Caenorhabditis elegans Sentrin-specific protease (ulp-1)

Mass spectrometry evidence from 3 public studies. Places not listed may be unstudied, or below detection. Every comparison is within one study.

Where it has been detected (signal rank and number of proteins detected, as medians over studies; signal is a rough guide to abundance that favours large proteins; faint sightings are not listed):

  young adult  #3100 of 5400 (1 study)
  whole animal  #3900 of 6000 (1 study)

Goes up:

  day 5 vs day 1 of adulthood, wild type — whole adult C. elegans worms — 2-fold (n=4)
  day 15 vs day 1 of adulthood, wild type — whole adult C. elegans worms — 2.5-fold (n=4)